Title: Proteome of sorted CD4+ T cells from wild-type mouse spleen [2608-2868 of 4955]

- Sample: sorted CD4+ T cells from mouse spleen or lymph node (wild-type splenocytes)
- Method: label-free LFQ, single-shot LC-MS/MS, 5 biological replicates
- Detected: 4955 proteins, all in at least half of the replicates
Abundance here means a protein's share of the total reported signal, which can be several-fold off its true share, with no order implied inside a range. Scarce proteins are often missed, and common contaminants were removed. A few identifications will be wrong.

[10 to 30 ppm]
- Aamp, Angio-associated migratory cell protein [J3QN89]
- Aatf, Protein AATF [Q9JKX4]
- Abitram, Protein Abitram [Q80ZQ9]
- Acadsb, Short/branched chain specific acyl-CoA dehydrogenase, mitochondrial [Q9DBL1]
- Adissp, Adipose-secreted signaling protein [Q9D1K7]
- Adss1, Adenylosuccinate synthetase isozyme 1 [P28650]
- Aftph, Aftiphilin [Q80WT5]
- Ahcyl1, S-adenosylhomocysteine hydrolase-like protein 1 [Q80SW1]
- Akna, Microtubule organization protein AKNA [Q80VW7]
- Amdhd2, N-acetylglucosamine-6-phosphate deacetylase [Q8JZV7]
- Ampd2, AMP deaminase 2 [Q9DBT5]
- Anapc1, Anaphase-promoting complex subunit 1 [P53995]
- Anapc5, Anaphase-promoting complex subunit 5 [Q8BTZ4]
- Ap3m1, AP-3 complex subunit mu-1 [Q9JKC8]
- Arfgef1, Brefeldin A-inhibited guanine nucleotide-exchange protein 1 [G3X9K3]
- Arid2, AT-rich interactive domain-containing protein 2 [E9Q7E2]
- Atg5, Autophagy protein 5 [Q99J83]
- Atg7, Ubiquitin-like modifier-activating enzyme ATG7 [Q9D906]
- Atxn3, Ataxin-3 [Q9CVD2]
- Auh, Methylglutaconyl-CoA hydratase, mitochondrial [Q9JLZ3]
- Bag5, BAG family molecular chaperone regulator 5 [Q8CI32]
- Baz1a, Bromodomain adjacent to zinc finger domain protein 1A [O88379]
- Bcl10, B-cell lymphoma/leukemia 10 [Q9Z0H7]
- Bms1, BMS1 homolog, ribosome assembly protein (Yeast) [Q6PGF5]
- Brd8, Bromodomain-containing protein 8 [Q8R3B7]
- Camk2g, Calcium/calmodulin-dependent protein kinase type II subunit gamma [Q923T9]
- Casp2, Caspase-2 [P29594]
- Ccdc124, Coiled-coil domain-containing protein 124 [Q9D8X2]
- Cd2, T-cell surface antigen CD2 [P08920]
- Cd300lf, CMRF35-like molecule 1 [Q6SJQ7]
- Cdk6, Cyclin-dependent kinase 6 [Q64261]
- Cdk9, Cyclin-dependent kinase 9 [Q99J95]
- Cdkn2aip, CDKN2A-interacting protein [Q8BI72]
- Cebpz, CCAAT/enhancer-binding protein zeta [P53569]
- Chd3, Chromodomain helicase DNA binding protein 3 [E9Q614]
- Clec2d, C-type lectin domain family 2 member D [Q91V08]
- Cnot6l, CCR4-NOT transcription complex subunit 6-like [Q8VEG6]
- Commd3, COMM domain-containing protein 3 [Q63829]
- Coq6, Ubiquinone biosynthesis monooxygenase COQ6, mitochondrial [Q8R1S0]
- Coq9, Ubiquinone biosynthesis protein COQ9, mitochondrial [Q8K1Z0]
- Cr1l, Complement component receptor 1-like protein [Q64735]
- Creld2, Protein disulfide isomerase Creld2 [Q9CYA0]
- Cwc27, Spliceosome-associated protein CWC27 homolog [Q3TKY6]
- Dap, Death-associated protein 1 [Q91XC8]
- Dcaf13, DDB1- and CUL4-associated factor 13 [Q6PAC3]
- Dctpp1, dCTP pyrophosphatase 1 [Q9QY93]
- Dcxr, L-xylulose reductase [Q91X52]
- Ddx56, Probable ATP-dependent RNA helicase DDX56 [Q9D0R4]
- Dido1, Death-inducer obliterator 1 [Q8C9B9]
- Dnaaf10, Dynein axonemal assembly factor 10 [Q8BGF3]
- Dnaja3, DnaJ homolog subfamily A member 3, mitochondrial [Q99M87]
- Dynlt1, Dynein light chain Tctex-type 1 [P51807]
- Eif2b4, Translation initiation factor eIF2B subunit delta [Q61749]
- Elf1, ETS-related transcription factor Elf-1 [Q60775]
- Endog, Endonuclease G, mitochondrial [O08600]
- Eno3, Beta-enolase [P21550]
- Esf1, ESF1 homolog [Q3V1V3]
- Exoc2, Exocyst complex component 2 [Q9D4H1]
- Exoc8, Exocyst complex component 8 [Q6PGF7]
- Faf1, FAS-associated factor 1 [P54731]
- Fam98a, Protein FAM98A [Q3TJZ6]
- Fgfr1op2, FGFR1 oncogene partner 2 homolog [Q9CRA9]
- Fkbp8, Peptidyl-prolyl cis-trans isomerase FKBP8 [O35465]
- Flad1, FAD synthase [Q8R123]
- Flot1, Flotillin-1 [O08917]
- Gatd1, Glutamine amidotransferase-like class 1 domain-containing protein 1 [Q8BFQ8]
- Gbe1, 1,4-alpha-glucan-branching enzyme [Q9D6Y9]
- Gbf1, Golgi-specific brefeldin A-resistance guanine nucleotide exchange factor 1 [Q6DFZ1]
- Gcdh, Glutaryl-CoA dehydrogenase, mitochondrial [Q60759]
- Gga2, ADP-ribosylation factor-binding protein GGA2 [Q6P5E6]
- Ggps1, Geranylgeranyl pyrophosphate synthase [Q9WTN0]
- Gimap5, GTPase IMAP family member 5 [Q8BWF2]
- Glrx5, Glutaredoxin-related protein 5, mitochondrial [Q80Y14]
- Gnl2, Nucleolar GTP-binding protein 2 [Q99LH1]
- Gnpda2, Glucosamine-6-phosphate deaminase 2 [Q9CRC9]
- Golga2, Golgin subfamily A member 2 [Q921M4]
- Grk6, G protein-coupled receptor kinase 6 [O70293]
- Gss, Glutathione synthetase [P51855]
- Gtf3c2, General transcription factor 3C polypeptide 2 [Q8BL74]
- H2-Ab1, H-2 class II histocompatibility antigen, A beta chain [P14483]
- Hccs, Holocytochrome c-type synthase [P53702]
- Hdhd2, Haloacid dehalogenase-like hydrolase domain-containing protein 2 [Q3UGR5]
- Hvcn1, Voltage-gated hydrogen channel 1 [Q3U2S8]
- Igkv5-39, Immunoglobulin kappa variable 5-39 [A0A075B5M7]
- Iigp1, Interferon-inducible GTPase 1 [Q9QZ85]
- Ing5, Inhibitor of growth protein 5 [Q9D8Y8]
- Inip, SOSS complex subunit C [Q3TXT3]
- Ints7, Integrator complex subunit 7 [Q7TQK1]
- Isca2, Iron-sulfur cluster assembly 2 homolog, mitochondrial [Q9DCB8]
- Ist1, IST1 homolog [Q9CX00]
- Itgb5, Integrin beta-5 [O70309]
- Itpr3, Inositol 1,4,5-trisphosphate-gated calcium channel ITPR3 [P70227]
- Kdm3b, Lysine-specific demethylase 3B [Q6ZPY7]
- Krr1, KRR1 small subunit processome component homolog [Q8BGA5]
- Lactb, Serine beta-lactamase-like protein LACTB, mitochondrial [Q9EP89]
- Lamtor2, Ragulator complex protein LAMTOR2 [Q9JHS3]
- Lcn2, Neutrophil gelatinase-associated lipocalin [P11672]
- Ly9, T-lymphocyte surface antigen Ly-9 [Q01965]
- Madd, MAP kinase-activating death domain protein [Q80U28]
- Man2b2, Epididymis-specific alpha-mannosidase [O54782]
- Map2k3, Dual specificity mitogen-activated protein kinase kinase 3 [O09110]
- Map2k4, Dual specificity mitogen-activated protein kinase kinase 4 [P47809]
- Mapk9/Mapk10, Mitogen-activated protein kinase 9 [Q9WTU6]
- Mapkapk5, MAP kinase-activated protein kinase 5 [O54992]
- Mapre2, Microtubule-associated protein RP/EB family member 2 [Q8R001]
- Mark2, Serine/threonine-protein kinase MARK2 [Q05512]
- Mcat, Malonyl-CoA-acyl carrier protein transacylase, mitochondrial [Q8R3F5]
- Mettl26, Methyltransferase-like 26 [Q9DCS2]
- Mmtag2, Multiple myeloma tumor-associated protein 2 homolog [Q99LX5]
- Mmut, Methylmalonyl-CoA mutase, mitochondrial [P16332]
- Mov10, Putative helicase MOV-10 [P23249]
- Mphosph10, U3 small nucleolar ribonucleoprotein protein MPP10 [Q810V0]
- Mprip, Myosin phosphatase Rho-interacting protein [P97434]
- Mrps25, Small ribosomal subunit protein mS25 [Q9D125]
- Mrps6, Small ribosomal subunit protein bS6m [P58064]
- Mrps9, Small ribosomal subunit protein uS9m [Q9D7N3]
- Mtdh, Protein LYRIC [Q80WJ7]
- Mtr, Methionine synthase [A6H5Y3]
- Mydgf, Myeloid-derived growth factor [Q9CPT4]
- Mylk, Myosin light chain kinase, smooth muscle [Q6PDN3]
- Myo1c, Unconventional myosin-Ic [Q9WTI7]
- Nagk, N-acetyl-D-glucosamine kinase [Q9QZ08]
- Napsa, Napsin-A [O09043]
- Ndrg1, Protein NDRG1 [Q62433]
- Ndufaf2, NADH dehydrogenase [ubiquinone] 1 alpha subcomplex assembly factor 2 [Q59J78]
- Ndufb5, NADH dehydrogenase [ubiquinone] 1 beta subcomplex subunit 5, mitochondrial [Q9CQH3]
- Nelfa, Negative elongation factor A [Q8BG30]
- Nfatc2ip, NFATC2-interacting protein [O09130]
- Nfu1, NFU1 iron-sulfur cluster scaffold homolog, mitochondrial [Q9QZ23]
- Ngly1, Peptide-N(4)-(N-acetyl-beta-glucosaminyl)asparagine amidase [Q9JI78]
- Nle1, Notchless protein homolog 1 [Q8VEJ4]
- Nln, Neurolysin, mitochondrial [Q91YP2]
- Nop14, Nucleolar protein 14 [Q8R3N1]
- Nptn, Neuroplastin [P97300]
- Nsrp1, Nuclear speckle splicing regulatory protein 1 [Q5NCR9]
- Nt5c2, Cytosolic purine 5'-nucleotidase [Q3V1L4]
- Ntan1, Protein N-terminal asparagine amidohydrolase [Q64311]
- Nudt9, ADP-ribose pyrophosphatase, mitochondrial [Q8BVU5]
- Oas1a, 2'-5'-oligoadenylate synthase 1A [P11928]
- Oga, Protein O-GlcNAcase [Q9EQQ9]
- Osbpl9, Oxysterol-binding protein-related protein 9 [A2A8Z1]
- P06330, Ig heavy chain V region AC38 205.12
- Paip1, Polyadenylate-binding protein-interacting protein 1 [Q8VE62]
- Paxbp1, PAX3- and PAX7-binding protein 1 [P58501]
- Pcyt2, Ethanolamine-phosphate cytidylyltransferase [Q922E4]
- Pdhx, Pyruvate dehydrogenase protein X component, mitochondrial [Q8BKZ9]
- Pdpk1, 3-phosphoinositide-dependent protein kinase 1 [Q9Z2A0]
- Pdxk, Pyridoxal kinase [Q8K183]
- Pgghg, Protein-glucosylgalactosylhydroxylysine glucosidase [Q8BP56]
- Pggt1b, Geranylgeranyl transferase type-1 subunit beta [Q8BUY9]
- Pgrmc1, Membrane-associated progesterone receptor component 1 [O55022]
- Plgrkt, Plasminogen receptor (KT) [Q9D3P8]
- Poldip2, Polymerase delta-interacting protein 2 [Q91VA6]
- Polr1c, DNA-directed RNA polymerases I and III subunit RPAC1 [P52432]
- Polr1d, DNA-directed RNA polymerases I and III subunit RPAC2 [P97304]
- Polr2d, DNA-directed RNA polymerase II subunit RPB4 [Q9D7M8]
- Ppm1h, Protein phosphatase 1H [Q3UYC0]
- Ppp1r10, Serine/threonine-protein phosphatase 1 regulatory subunit 10 [Q80W00]
- Ppp2ca, Serine/threonine-protein phosphatase 2A catalytic subunit alpha isoform [P63330]
- Ppp2r5c, Serine/threonine-protein phosphatase 2A 56 kDa regulatory subunit gamma isoform [Q60996]
- Prkaca, cAMP-dependent protein kinase catalytic subunit alpha [P05132]
- Prkar2a, cAMP-dependent protein kinase type II-alpha regulatory subunit [P12367]
- Psmg1, Proteasome assembly chaperone 1 [Q9JK23]
- Pus1, Pseudouridylate synthase 1 homolog [Q9WU56]
- Pus7, Pseudouridylate synthase 7 homolog [Q91VU7]
- Rab3gap2, Rab3 GTPase-activating protein non-catalytic subunit [Q8BMG7]
- Rabgap1, Rab GTPase-activating protein 1 [A2AWA9]
- Rbbp6, E3 ubiquitin-protein ligase RBBP6 [P97868]
- Rbm12b1, RNA-binding protein 12B-A [Q80YR9]
- Rbm26, RNA-binding protein 26 [Q6NZN0]
- Rbm33, RNA-binding protein 33 [Q9CXK9]
- Rbm42, RNA-binding protein 42 [Q91V81]
- Rbx1, E3 ubiquitin-protein ligase RBX1 [P62878]
- Rchy1, RING finger and CHY zinc finger domain-containing protein 1 [Q9CR50]
- Rcor1, REST corepressor 1 [Q8CFE3]
- Rer1, Protein RER1 [Q9CQU3]
- Rftn1, Raftlin [Q6A0D4]
- Rgs3, Regulator of G-protein signaling 3 [Q9DC04]
- Rnf14, E3 ubiquitin-protein ligase RNF14 [Q9JI90]
- Rnf31, E3 ubiquitin-protein ligase RNF31 [Q924T7]
- Rnf40, E3 ubiquitin-protein ligase BRE1B [Q3U319]
- Rps6ka5, Ribosomal protein S6 kinase alpha-5 [Q8C050]
- Rraga/Rragb, Ras-related GTP-binding protein A [Q80X95]
- Rrp12, RRP12-like protein [Q6P5B0]
- Rrp1b, Ribosomal RNA processing protein 1 homolog B [Q91YK2]
- Rrp7a, Ribosomal RNA-processing protein 7 homolog A [Q9D1C9]
- Rtn3, Reticulon-3 [Q9ES97]
- Rufy1, RUN and FYVE domain-containing protein 1 [Q8BIJ7]
- Rwdd1, RWD domain-containing protein 1 [Q9CQK7]
- Sdr39u1, Epimerase family protein SDR39U1 [Q5M8N4]
- Sec31b, Protein transport protein Sec31B [Q3TZ89]
- Senp7, Sentrin-specific protease 7 [Q8BUH8]
- Setd1a, Histone-lysine N-methyltransferase SETD1A [E9PYH6]
- Sfswap, Splicing factor, suppressor of white-apricot homolog [Q3USH5]
- Shc1, SHC-transforming protein 1 [P98083]
- Sirt7, NAD-dependent protein deacetylase sirtuin-7 [Q8BKJ9]
- Skap2, Src kinase-associated phosphoprotein 2 [Q3UND0]
- Slk, STE20-like serine/threonine-protein kinase [O54988]
- Smarcd1, SWI/SNF-related matrix-associated actin-dependent regulator of chromatin subfamily D member 1 [Q61466]
- Snf8, Vacuolar-sorting protein SNF8 [Q9CZ28]
- Spag7, Sperm-associated antigen 7 [Q7TNE3]
- Spin1, Spindlin-1 [Q61142]
- Sqor, Sulfide:quinone oxidoreductase, mitochondrial [Q9R112]
- Sra1, Steroid receptor RNA activator 1 [Q80VJ2]
- Ss18, Protein SSXT [Q62280]
- Ssr1, Translocon-associated protein subunit alpha [Q9CY50]
- Stambpl1, AMSH-like protease [Q76N33]
- Stat2, Signal transducer and activator of transcription 2 [Q9WVL2]
- Stt3a, Dolichyl-diphosphooligosaccharide--protein glycosyltransferase subunit STT3A [P46978]
- Stxbp5, Syntaxin-binding protein 5 [Q8K400]
- Swap70, Switch-associated protein 70 [Q6A028]
- Syap1, Synapse-associated protein 1 [Q9D5V6]
- Syf2, Pre-mRNA-splicing factor SYF2 [Q9D198]
- Syne1, Nesprin-1 [Q6ZWR6]
- Synj2bp, Synaptojanin-2-binding protein [Q9D6K5]
- Tbk1, Serine/threonine-protein kinase TBK1 [Q9WUN2]
- Thap11, THAP domain-containing protein 11 [Q9JJD0]
- Thbs1, Thrombospondin-1 [P35441]
- Tia1, Cytotoxic granule associated RNA binding protein TIA1 [P52912]
- Timm50, Mitochondrial import inner membrane translocase subunit TIM50 [Q9D880]
- Tmem11, Transmembrane protein 11, mitochondrial [Q8BK08]
- Tomm22, Mitochondrial import receptor subunit TOM22 homolog [Q9CPQ3]
- Tp53bp1, TP53-binding protein 1 [P70399]
- Traf2, TNF receptor-associated factor 2 [P39429]
- Traf3ip3, TRAF3-interacting JNK-activating modulator [Q8C0G2]
- Trappc1, Trafficking protein particle complex subunit 1 [Q5NCF2]
- Trappc4, Trafficking protein particle complex subunit 4 [Q9ES56]
- Trappc8, Trafficking protein particle complex 8 [A0A286YCX6]
- Trim25, E3 ubiquitin/ISG15 ligase TRIM25 [Q61510]
- Trim65, E3 ubiquitin-protein ligase TRIM65 [Q8BFW4]
- Tsr1, Pre-rRNA-processing protein TSR1 homolog [Q5SWD9]
- Ttc9c, Tetratricopeptide repeat protein 9C [Q810A3]
- Ttpal, Alpha-tocopherol transfer protein-like [Q9D3D0]
- Tubgcp2, Gamma-tubulin complex component 2 [Q921G8]
- Txn2, Thioredoxin, mitochondrial [P97493]
- Txnl4a, Thioredoxin-like protein 4A [P83877]
- Ube2a, Ubiquitin-conjugating enzyme E2 A [Q9Z255]
- Ube2f, NEDD8-conjugating enzyme UBE2F [Q9CY34]
- Ube4a, Ubiquitin conjugation factor E4 A [E9Q735]
- Ube4b, Ubiquitin conjugation factor E4 B [Q9ES00]
- Ubl4a, Ubiquitin-like protein 4A [P21126]
- Ubqln4, Ubiquilin-4 [Q99NB8]
- Ubr7, Putative E3 ubiquitin-protein ligase UBR7 [Q8BU04]
- Unc119b, Protein unc-119 homolog B [Q8C4B4]
- Urb1, Nucleolar pre-ribosomal-associated protein 1 [Q571H0]
- Usf2, Upstream stimulatory factor 2 [Q64705]
- Usp19, Ubiquitin carboxyl-terminal hydrolase 19 [Q3UJD6]
- Usp38, Ubiquitin carboxyl-terminal hydrolase 38 [Q8BW70]
- Utp15, U3 small nucleolar RNA-associated protein 15 homolog [Q8C7V3]
- Vps4a, Vacuolar protein sorting-associated protein 4A [Q8VEJ9]
- Vps51, Vacuolar protein sorting-associated protein 51 homolog [Q3UVL4]
- Vwa8, von Willebrand factor A domain-containing protein 8 [Q8CC88]
- Wdr36, WD repeat domain 36 [Q3TA68]
- Wdr48, WD repeat-containing protein 48 [Q8BH57]
- Wdr70, WD repeat-containing protein 70 [Q3TWF6]
- Wrnip1, ATPase WRNIP1 [Q91XU0]
- Xrcc1, DNA repair protein XRCC1 [Q60596]
- Ythdf2, YTH domain-containing family protein 2 [Q91YT7]
- Zc3h13, Zinc finger CCCH domain-containing protein 13 [E9Q784]
- Zfr, Zinc finger RNA-binding protein [O88532]
- Zzef1, Zinc finger ZZ-type and EF-hand domain-containing protein 1 [Q5SSH7]